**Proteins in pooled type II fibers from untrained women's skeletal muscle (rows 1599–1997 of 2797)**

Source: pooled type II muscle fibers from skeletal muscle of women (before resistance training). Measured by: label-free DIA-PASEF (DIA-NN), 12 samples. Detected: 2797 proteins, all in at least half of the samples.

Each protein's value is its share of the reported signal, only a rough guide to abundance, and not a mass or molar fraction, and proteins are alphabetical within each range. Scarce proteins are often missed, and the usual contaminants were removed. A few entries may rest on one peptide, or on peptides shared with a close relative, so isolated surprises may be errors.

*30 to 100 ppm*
- AASDHPPT
- ABHD10
- ABHD11
- ACAA1
- ACSF2
- ACTR2
- AHCYL2
- AKAP12
- AMBP
- ANK2
- ANP32B
- AP2A2
- AP2S1
- APMAP
- APOE
- ARF6
- ARIH2
- ATL2
- ATP1A1
- ATP6V1B2
- BCAM
- BCAP31
- BCKDHA
- BPHL
- C4BPA
- CAP1
- CASP3
- CAVIN2
- CBR4
- CCDC124
- CCDC51
- CDC34
- CDC37L1
- CDK5
- CELF1
- CFB
- CLEC3B
- CLPP
- CMA1
- CMC2
- CNN3
- CNPY2
- COA7
- COMTD1
- COPE
- CPTP
- CRIP2
- CTBP1
- DAD1
- DCAF6
- DCPS
- DDX6
- DNAJA3
- DTNA
- DYNC1I2
- ECHDC1
- EEF2K
- EHBP1L1
- EIF2B5
- EIF3B
- EIF3D
- EIF3F
- EIF3G
- EIF3I
- EIF3J
- EML1
- ENG
- ENY2
- ERI3
- ERLIN2
- FAM114A2
- FAM136A
- FASTKD2
- FAU
- FITM1
- FKBP4
- FNTA
- GAA
- GALK1
- GCN1
- GFER
- GNB1
- H2AZ1
- HARS2
- HAX1
- HECTD3
- HERC4
- HLA-A
- HNRNPA0
- HNRNPUL2
- HOMER2
- HSD17B8
- HSPH1
- IARS1
- IGHG3
- IKBKB
- IPO7
- IST1
- ITIH1
- ITPA
- JCHAIN
- KIAA1217
- KLC1
- LACTB2
- LASP1
- LEMD2
- LMOD2
- LPP
- LRPAP1
- LRRC40
- LRRFIP2
- LSM1
- LSM8
- LTF
- MAP2K3
- MAPKAPK2
- MAPRE1
- MARS1
- MCCC1
- MEMO1
- MFN2
- MKRN2
- MOGS
- MPDZ
- MPP1
- MRPL39
- MRPL44
- MRPS17
- MRPS22
- MRPS27
- MRPS28
- MSRB2
- MSRB3
- MTX1
- MYG1
- MYOZ2
- NCLN
- NDUFAF5
- NFU1
- NOMO3
- NOS1
- NPLOC4
- NRDC
- NUCB1
- NUP43
- OPTN
- OVCA2
- PACSIN2
- PDE12
- PFDN4
- PGRMC1
- PITPNA
- PLIN2
- PLIN5
- POLDIP2
- PPID
- PPIH
- PPP1R27
- PPP2R5A
- PRMT1
- PRPSAP1
- PYGL
- RABGEF1
- RABGGTA
- RANBP1
- RASA3
- RNF114
- RNF123
- ROCK1
- RPL10
- RPL18A
- RPL28
- RPL38
- RPN2
- RPRD1B
- RPS13
- RPS14
- RPS2
- RPS26
- RPS27
- RPS27L
- RTN3
- RTN4IP1
- RWDD1
- SARS1
- SCCPDH
- SCFD2
- SEC23IP
- SET
- SF3B2
- SGTA
- SHMT2
- SKIC8
- SLC16A1
- SLC16A3
- SLC25A20
- SLK
- SMS
- SNAP29
- SND1
- SNX2
- SPG7
- SSB
- STK38L
- STT3B
- SUMO2
- SUN1
- SYNC
- SYNE2
- TBC1D17
- TBCA
- TBCE
- TFRC
- TGM2
- THNSL1
- TJP1
- TKFC
- TKT
- TNPO1
- TOM1L2
- TRMT10C
- TTLL12
- TXNDC5
- TXNRD2
- UBA3
- UBE2D3
- UFD1
- UFM1
- UQCC1
- UROD
- USP24
- VAT1
- VPS26A
- VWA8
- XPO1
- YKT6
- ZBTB8OS

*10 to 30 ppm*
- ACSS1
- ADH1C
- AGK
- AHSA1
- AK4
- AKT1S1
- ANO6
- AP2B1
- AP2M1
- ARCN1
- ARIH1
- ATP2B1
- ATP2B2
- BROX
- BST2
- C8orf82
- C9
- CARNS1
- CARS2
- CAV2
- CD38
- CDK5RAP3
- CHCHD7
- CHD2
- CHORDC1
- CLASP2
- CLINT1
- CNBP
- COA1
- COA6
- COL1A1
- COPA
- CRADD
- CTSH
- CUL2
- DAZAP1
- DCAF7
- DERA
- DNAJA4
- DNAJC11
- DPT
- EEA1
- EIF2B3
- EIF2S2
- EIF3C
- EIF4E3
- EIF4G2
- EMC1
- EMC2
- EMC4
- EZR
- FAM185A
- FILIP1
- FKBP5
- FLOT1
- FLOT2
- FMC1
- GALE
- GLUL
- GPHN
- HCCS
- HMGCL
- HMOX2
- HNRNPC
- HNRNPF
- HNRNPH2
- HTRA2
- HYOU1
- IFT70B
- IGBP1
- IGHV3-9
- INPP1
- ISOC1
- JSRP1
- KHSRP
- KIFBP
- LAMTOR1
- LANCL2
- LMO7
- LZIC
- MAIP1
- MAP2K2
- MAPK3
- MAVS
- MRPL13
- MRPS7
- NAA50
- NADK2
- NAPG
- NCSTN
- NIPSNAP3A
- NRBP1
- NSUN2
- NUDT3
- PALLD
- PARVB
- PCNA
- PDCD10
- PDXK
- PELO
- PET117
- PHYHD1
- PIN4
- PON2
- PPP2CA
- PREPL
- PRKAR1B
- PRKDC
- PRKRA
- PTGR1
- PTRH2
- QRSL1
- RANBP2
- RBBP4
- RIC8A
- RPA1
- RPL23A
- RPS7
- RPS8
- RRAGA
- RUVBL1
- SDR39U1
- SEC23A
- SEPHS2
- SEPTIN11
- SERPINA7
- SERPIND1
- SF3B1
- SF3B3
- SH3BGRL3
- SH3GLB2
- SHMT1
- SIRT2
- SIX4
- SMYD5
- SNRNP200
- SNRPD3
- SORD
- SPAG9
- SPARC
- SPARCL1
- SQSTM1
- STAT1
- STAT3
- STRN3
- SUGT1
- SULT1A3
- SUOX
- SURF4
- TARDBP
- TBC1D4
- TCEA3
- TIMM10
- TMEM14C
- TMEM223
- TPPP
- TRIAP1
- TRIM55
- TSG101
- UBAP2L
- UBE2A
- UFSP2